# XP_017270954.1 – triosephosphate isomerase, Kryptolebias marmoratus

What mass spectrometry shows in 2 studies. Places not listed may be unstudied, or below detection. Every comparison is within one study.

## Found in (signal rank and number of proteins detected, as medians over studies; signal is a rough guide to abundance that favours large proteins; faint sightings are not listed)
- brain | no. 19 of 810 (1 study)
- forebrain | no. 27 of 1200 (1 study)
- liver | no. 37 of 800 (1 study)
- gonad | no. 89 of 370 (1 study)